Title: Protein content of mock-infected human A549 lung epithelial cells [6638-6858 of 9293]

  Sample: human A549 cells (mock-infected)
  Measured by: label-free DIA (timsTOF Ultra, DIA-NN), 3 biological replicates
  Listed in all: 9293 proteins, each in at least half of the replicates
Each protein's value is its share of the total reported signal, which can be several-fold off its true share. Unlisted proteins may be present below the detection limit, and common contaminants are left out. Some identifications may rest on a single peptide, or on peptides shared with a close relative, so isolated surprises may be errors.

6638. CENPS – Centromere protein S  9.5 ppm
6639. CADM4 – Cell adhesion molecule 4  9.4 ppm
6640. MPC2 – Mitochondrial pyruvate carrier 2  9.4 ppm
6641. RGL1 – Ral guanine nucleotide dissociation stimulator-like 1  9.4 ppm
6642. PAPPA – Pappalysin-1  9.4 ppm
6643. ADAT1 – tRNA-specific adenosine deaminase 1  9.4 ppm
6644. SLC7A11 – Cystine/glutamate transporter  9.4 ppm
6645. CCNB2 – G2/mitotic-specific cyclin-B2  9.4 ppm
6646. DIP2A – Disco-interacting protein 2 homolog A  9.4 ppm
6647. PIK3CA – Phosphatidylinositol 4,5-bisphosphate 3-kinase catalytic subunit alpha isoform  9.4 ppm
6648. MYADM – Myeloid-associated differentiation marker  9.4 ppm
6649. PTTG1 – Securin  9.4 ppm
6650. SNAP47 – Synaptosomal-associated protein 47  9.4 ppm
6651. C19orf25 – UPF0449 protein C19orf25  9.4 ppm
6652. MAP1LC3B2/MAP1LC3B – Microtubule-associated protein 1 light chain 3 beta 2  9.4 ppm, seen in 2 of 3
6653. PRPF18 – Pre-mRNA-splicing factor 18  9.4 ppm
6654. ZBED1 – E3 SUMO-protein ligase ZBED1  9.4 ppm
6655. TIPIN – TIMELESS-interacting protein  9.4 ppm
6656. PDF – Peptide deformylase, mitochondrial  9.4 ppm
6657. NEDD9 – Enhancer of filamentation 1  9.4 ppm
6658. KDM1B – Lysine-specific histone demethylase 2  9.4 ppm
6659. ZNF579 – Zinc finger protein 579  9.4 ppm
6660. OSCP1 – Protein OSCP1  9.4 ppm
6661. ITGA4 – Integrin alpha-4  9.4 ppm
6662. HERPUD1 – Homocysteine-responsive endoplasmic reticulum-resident ubiquitin-like domain member 1 protein  9.4 ppm
6663. TRIM13 – E3 ubiquitin-protein ligase TRIM13  9.4 ppm
6664. TYW5 – tRNA wybutosine-synthesizing protein 5  9.3 ppm
6665. REST – RE1-silencing transcription factor  9.3 ppm
6666. CD14 – Monocyte differentiation antigen CD14  9.3 ppm
6667. FANCA – Fanconi anemia group A protein  9.3 ppm
6668. DNAJC25 – DnaJ homolog subfamily C member 25  9.3 ppm
6669. ZFAND5 – AN1-type zinc finger protein 5  9.3 ppm
6670. DIAPH3 – Protein diaphanous homolog 3  9.3 ppm
6671. UGT1A9 – UDP-glucuronosyltransferase 1A9  9.3 ppm
6672. ANKRD13A – Ankyrin repeat domain-containing protein 13A  9.3 ppm
6673. NR2F2 – COUP transcription factor 2  9.3 ppm
6674. RAB31 – Ras-related protein Rab-31  9.3 ppm
6675. TLCD4 – TLC domain-containing protein 4  9.3 ppm
6676. BCLAF3 – BCLAF1 and THRAP3 family member 3  9.3 ppm
6677. SDK2 – Protein sidekick-2  9.3 ppm
6678. RAB2B – Ras-related protein Rab-2B  9.3 ppm
6679. SFT2D3 – Vesicle transport protein SFT2C  9.3 ppm
6680. BRAF – Serine/threonine-protein kinase B-raf  9.3 ppm
6681. ALG6 – Dolichyl pyrophosphate Man9GlcNAc2 alpha-1,3-glucosyltransferase  9.3 ppm
6682. SLC22A17 – Solute carrier family 22 member 17  9.3 ppm
6683. TADA2B – Transcriptional adapter 2-beta  9.3 ppm
6684. CCNY – Cyclin-Y  9.3 ppm
6685. DROSHA – Ribonuclease 3  9.3 ppm
6686. R3HCC1L – Coiled-coil domain-containing protein R3HCC1L  9.2 ppm
6687. CCP110 – Centriolar coiled-coil protein of 110 kDa  9.2 ppm
6688. NMT2 – Glycylpeptide N-tetradecanoyltransferase 2  9.2 ppm
6689. PRR14L – Protein PRR14L  9.2 ppm
6690. CAMKMT – Calmodulin-lysine N-methyltransferase  9.2 ppm
6691. HAVCR1 – Hepatitis A virus cellular receptor 1  9.2 ppm
6692. ALKBH3 – Alpha-ketoglutarate-dependent dioxygenase alkB homolog 3  9.2 ppm
6693. XPR1 – Solute carrier family 53 member 1  9.2 ppm
6694. ARHGDIB – Rho GDP-dissociation inhibitor 2  9.2 ppm
6695. FHIP2B – FHF complex subunit HOOK-interacting protein 2B  9.2 ppm
6696. TNKS – Poly [ADP-ribose] polymerase tankyrase-1  9.2 ppm
6697. PRDM4 – PR domain zinc finger protein 4  9.2 ppm, seen in 2 of 3
6698. FARP2 – FERM, ARHGEF and pleckstrin domain-containing protein 2  9.2 ppm
6699. TTC9 – Tetratricopeptide repeat protein 9A  9.2 ppm
6700. ZKSCAN1 – Zinc finger protein with KRAB and SCAN domains 1  9.2 ppm
6701. POFUT2 – GDP-fucose protein O-fucosyltransferase 2  9.2 ppm
6702. JMJD8 – JmjC domain-containing protein 8  9.2 ppm, seen in 2 of 3
6703. CKB – Creatine kinase B-type  9.2 ppm
6704. GABARAPL1 – Gamma-aminobutyric acid receptor-associated protein-like 1  9.2 ppm
6705. FKBP14 – Peptidyl-prolyl cis-trans isomerase FKBP14  9.2 ppm
6706. STXBP5 – Syntaxin-binding protein 5  9.2 ppm
6707. CTU1 – Cytoplasmic tRNA 2-thiolation protein 1  9.2 ppm
6708. AP3S2 – AP-3 complex subunit sigma-2  9.2 ppm
6709. PGPEP1 – Pyroglutamyl-peptidase 1  9.2 ppm
6710. RPUSD4 – Pseudouridylate synthase RPUSD4, mitochondrial  9.1 ppm
6711. ELOVL7 – Very long chain fatty acid elongase 7  9.1 ppm
6712. GPRC5B – G-protein coupled receptor family C group 5 member B  9.1 ppm
6713. PDLIM4 – PDZ and LIM domain protein 4  9.1 ppm
6714. AURKA – Aurora kinase A  9.1 ppm
6715. TLK1 – Serine/threonine-protein kinase tousled-like 1  9.1 ppm
6716. PACS2 – Phosphofurin acidic cluster sorting protein 2  9.1 ppm
6717. CBLB – E3 ubiquitin-protein ligase CBL-B  9.1 ppm
6718. NAXD – ATP-dependent (S)-NAD(P)H-hydrate dehydratase  9.1 ppm
6719. MIGA1 – Mitoguardin 1  9.1 ppm
6720. DMWD – Dystrophia myotonica WD repeat-containing protein  9.1 ppm
6721. NKTR – NK-tumor recognition protein  9.1 ppm
6722. SLC5A6 – Sodium-dependent multivitamin transporter  9.1 ppm
6723. FOXRED2 – FAD-dependent oxidoreductase domain-containing protein 2  9.1 ppm
6724. PPP3CB – Serine/threonine-protein phosphatase 2B catalytic subunit beta isoform  9.1 ppm
6725. HMMR – Hyaluronan mediated motility receptor  9.1 ppm
6726. MED8 – Mediator of RNA polymerase II transcription subunit 8  9.1 ppm
6727. ACTB – Actin, cytoplasmic 1  9.1 ppm
6728. ADAM15 – Disintegrin and metalloproteinase domain-containing protein 15  9.1 ppm
6729. POT1 – Protection of telomeres protein 1  9.1 ppm
6730. TMEM222 – Transmembrane protein 222  9.1 ppm
6731. ROGDI – Protein rogdi homolog  9.1 ppm
6732. METTL6 – tRNA N(3)-cytidine methyltransferase METTL6  9.1 ppm
6733. JAK2 – Tyrosine-protein kinase JAK2  9.1 ppm
6734. ZNF800 – Zinc finger protein 800  9.1 ppm
6735. APOD – Apolipoprotein D  9.1 ppm, seen in 2 of 3
6736. POMGNT2 – Protein O-linked-mannose beta-1,4-N-acetylglucosaminyltransferase 2  9 ppm
6737. ADCY9 – Adenylate cyclase type 9  9 ppm
6738. GGNBP2 – Gametogenetin-binding protein 2  9 ppm
6739. CFAP418 – Cilia- and flagella-associated protein 418  9 ppm
6740. RUNDC1 – RUN domain-containing protein 1  9 ppm
6741. SLC27A5 – Long-chain fatty acid transport protein 5  9 ppm
6742. SGSM3 – Small G protein signaling modulator 3  9 ppm
6743. ZNF629 – Zinc finger protein 629  9 ppm
6744. TGS1 – Trimethylguanosine synthase  9 ppm
6745. ARSD – Arylsulfatase D  9 ppm
6746. CCNYL1 – Cyclin-Y-like protein 1  9 ppm
6747. SS18 – Protein SSXT  9 ppm
6748. IFRD2 – Interferon-related developmental regulator 2  9 ppm
6749. CHCHD1 – Small ribosomal subunit protein mS37  9 ppm
6750. NCOA4 – Nuclear receptor coactivator 4  9 ppm
6751. ARHGAP11A – Rho GTPase-activating protein 11A  9 ppm
6752. CARD8 – Caspase recruitment domain-containing protein 8  9 ppm
6753. MTNAP1 – Mitochondrial nucleoid-associated protein 1  9 ppm
6754. ENTPD4 – Ectonucleoside triphosphate diphosphohydrolase 4  9 ppm
6755. FBXW4 – F-box/WD repeat-containing protein 4  9 ppm
6756. FAM83G – Protein FAM83G  9 ppm
6757. NTN4 – Netrin-4  9 ppm
6758. TMEM161A – Transmembrane protein 161A  9 ppm
6759. CYB561A3 – Lysosomal membrane ascorbate-dependent ferrireductase CYB561A3  9 ppm
6760. TSPAN7 – Tetraspanin-7  9 ppm
6761. DIP2C – Disco-interacting protein 2 homolog C  9 ppm
6762. KANSL3 – KAT8 regulatory NSL complex subunit 3  8.9 ppm
6763. POLL – DNA polymerase lambda  8.9 ppm
6764. KNL1 – Outer kinetochore KNL1 complex subunit KNL1  8.9 ppm
6765. GTF2A1 – Transcription initiation factor IIA subunit 1  8.9 ppm
6766. RAB26 – Ras-related protein Rab-26  8.9 ppm
6767. IP6K1 – Inositol hexakisphosphate kinase 1  8.9 ppm
6768. PGAP2 – Acyltransferase PGAP2  8.9 ppm
6769. MARVELD1 – MARVEL domain-containing protein 1  8.9 ppm, seen in 2 of 3
6770. LYRM2 – LYR motif-containing protein 2  8.9 ppm
6771. TSC1 – Hamartin  8.9 ppm
6772. UQCC5 – Ubiquinol-cytochrome c reductase complex assembly factor 5  8.9 ppm
6773. NKIRAS2 – NF-kappa-B inhibitor-interacting Ras-like protein 2  8.9 ppm
6774. CIB1 – Calcium and integrin-binding protein 1  8.9 ppm
6775. PADI2 – Protein-arginine deiminase type-2  8.9 ppm
6776. PAXIP1 – PAX-interacting protein 1  8.9 ppm
6777. BRPF1 – Peregrin  8.9 ppm
6778. BBS5 – BBSome complex member BBS5  8.9 ppm
6779. UMAD1 – UBAP1-MVB12-associated (UMA)-domain containing protein 1  8.9 ppm
6780. CDKN1B – Cyclin-dependent kinase inhibitor 1B  8.9 ppm
6781. L1CAM – Neural cell adhesion molecule L1  8.9 ppm, seen in 2 of 3
6782. OSBPL1A – Oxysterol-binding protein-related protein 1  8.9 ppm
6783. IFNGR1 – Interferon gamma receptor 1  8.9 ppm
6784. RWDD2B – RWD domain-containing protein 2B  8.9 ppm
6785. SASH1 – SAM and SH3 domain-containing protein 1  8.9 ppm
6786. DYM – Dymeclin  8.9 ppm
6787. HSD17B8 – (3R)-3-hydroxyacyl-CoA dehydrogenase  8.9 ppm
6788. RAD1 – Cell cycle checkpoint protein RAD1  8.9 ppm
6789. POLQ – DNA polymerase theta  8.9 ppm, seen in 2 of 3
6790. SRCIN1 – SRC kinase signaling inhibitor 1  8.9 ppm
6791. VHL – von Hippel-Lindau disease tumor suppressor  8.9 ppm
6792. MCM10 – Protein MCM10 homolog  8.9 ppm
6793. ZMYM1 – Zinc finger MYM-type protein 1  8.9 ppm
6794. OSBP2 – Oxysterol-binding protein 2  8.9 ppm
6795. RNF149 – E3 ubiquitin-protein ligase RNF149  8.8 ppm
6796. KLHDC2 – Kelch domain-containing protein 2  8.8 ppm
6797. UQCC4 – Ubiquinol-cytochrome c reductase complex assembly factor 4  8.8 ppm
6798. CYTH1 – Cytohesin-1  8.8 ppm
6799. TRAPPC6B – Trafficking protein particle complex subunit 6B  8.8 ppm
6800. STK33 – Serine/threonine-protein kinase 33  8.8 ppm, seen in 2 of 3
6801. KLHL26 – Kelch-like protein 26  8.8 ppm
6802. ALKBH1 – Nucleic acid dioxygenase ALKBH1  8.8 ppm
6803. CAMSAP3 – Calmodulin-regulated spectrin-associated protein 3  8.8 ppm
6804. ACOT11 – Acyl-coenzyme A thioesterase 11  8.8 ppm
6805. MED13L – Mediator of RNA polymerase II transcription subunit 13-like  8.8 ppm
6806. GNPTAB – N-acetylglucosamine-1-phosphotransferase subunits alpha/beta  8.8 ppm
6807. WWC3 – Protein WWC3  8.8 ppm
6808. TRNAU1AP – tRNA selenocysteine 1-associated protein 1  8.8 ppm
6809. ZDHHC18 – Palmitoyltransferase ZDHHC18  8.8 ppm
6810. RALGPS2 – Ras-specific guanine nucleotide-releasing factor RalGPS2  8.8 ppm
6811. MT-CO1 – Cytochrome c oxidase subunit 1  8.8 ppm
6812. SMPD1 – Sphingomyelin phosphodiesterase  8.8 ppm
6813. KCTD12 – BTB/POZ domain-containing protein KCTD12  8.8 ppm
6814. UBE2F – NEDD8-conjugating enzyme UBE2F  8.8 ppm
6815. UNC13D – Protein unc-13 homolog D  8.8 ppm
6816. POLR3H – DNA-directed RNA polymerase III subunit RPC8  8.8 ppm
6817. SNX13 – Sorting nexin-13  8.8 ppm
6818. NFXL1 – NF-X1-type zinc finger protein NFXL1  8.8 ppm
6819. TNFRSF10A – Tumor necrosis factor receptor superfamily member 10A  8.8 ppm
6820. KIF20A – Kinesin-like protein KIF20A  8.8 ppm
6821. VPS54 – Vacuolar protein sorting-associated protein 54  8.8 ppm
6822. KIF18B – Kinesin-like protein KIF18B  8.8 ppm
6823. RTP4 – Receptor-transporting protein 4  8.8 ppm
6824. CHFR – E3 ubiquitin-protein ligase CHFR  8.7 ppm
6825. ATAD5 – ATPase family AAA domain-containing protein 5  8.7 ppm
6826. CASP10 – Caspase-10  8.7 ppm
6827. P2RX4 – P2X purinoceptor 4  8.7 ppm
6828. RGS20 – Regulator of G-protein signaling 20  8.7 ppm
6829. BTG1 – Protein BTG1  8.7 ppm
6830. BCAR3 – Breast cancer anti-estrogen resistance protein 3  8.7 ppm
6831. IPO13 – Importin-13  8.7 ppm
6832. APOL1 – Apolipoprotein L1  8.7 ppm
6833. REX1BD – Required for excision 1-B domain-containing protein  8.7 ppm
6834. TFPI2 – Tissue factor pathway inhibitor 2  8.7 ppm
6835. SLC30A5 – Proton-coupled zinc antiporter SLC30A5  8.7 ppm
6836. ZNF655 – Zinc finger protein 655  8.7 ppm
6837. STK17A – Serine/threonine-protein kinase 17A  8.7 ppm
6838. EMB – Embigin  8.7 ppm
6839. RC3H1 – Roquin-1  8.7 ppm
6840. KEAP1 – Kelch-like ECH-associated protein 1  8.7 ppm
6841. FRAS1 – Extracellular matrix organizing protein FRAS1  8.7 ppm
6842. DNAJB5 – DnaJ homolog subfamily B member 5  8.7 ppm
6843. BLTP2 – Bridge-like lipid transfer protein family member 2  8.7 ppm
6844. CDCA2 – Cell division cycle-associated protein 2  8.7 ppm
6845. SSH2 – Protein phosphatase Slingshot homolog 2  8.7 ppm
6846. ZNF639 – Zinc finger protein 639  8.7 ppm
6847. AMDHD1 – Probable imidazolonepropionase  8.7 ppm
6848. FOXO1 – Forkhead box protein O1  8.7 ppm
6849. ZFP36L2 – mRNA decay activator protein ZFP36L2  8.6 ppm
6850. ANKRD40 – Ankyrin repeat domain-containing protein 40  8.6 ppm
6851. FERRY3 – Ferry endosomal RAB5 effector complex subunit 3  8.6 ppm
6852. DGAT1 – Diacylglycerol O-acyltransferase 1  8.6 ppm
6853. SLC6A9 – Sodium- and chloride-dependent glycine transporter 1  8.6 ppm
6854. DTWD1 – tRNA-uridine aminocarboxypropyltransferase 1  8.6 ppm
6855. MID2 – Probable E3 ubiquitin-protein ligase MID2  8.6 ppm
6856. GPATCH2 – G patch domain-containing protein 2  8.6 ppm
6857. CTDSP1 – Carboxy-terminal domain RNA polymerase II polypeptide A small phosphatase 1  8.6 ppm
6858. PLEKHG3 – Pleckstrin homology domain-containing family G member 3  8.6 ppm